Bos taurus GNL1, Guanine nucleotide-binding protein-like 1

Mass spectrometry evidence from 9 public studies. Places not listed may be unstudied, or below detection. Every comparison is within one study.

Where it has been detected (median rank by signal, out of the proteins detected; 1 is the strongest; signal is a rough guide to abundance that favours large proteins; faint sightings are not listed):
* arcuate nucleus: #1100 of 4300 (1 study)
* granulosa cells: #1100 of 4100 (1 study)
* vitreous humor: #630 of 1200 (1 study)
* MDBK cells: #1100 of 3100 (1 study)
* MDBK cells (Bos taurus with Caprine alphaherpesvirus 1): #1200 of 3100 (1 study)
* anterior pituitary: #1600 of 3800 (1 study)
* kidney: #2000 of 5200 (1 study)
* submandibular gland: #1600 of 3100 (1 study)
* rumen epithelium: #2000 of 3000 (1 study)
* testis: #2700 of 4400 (1 study)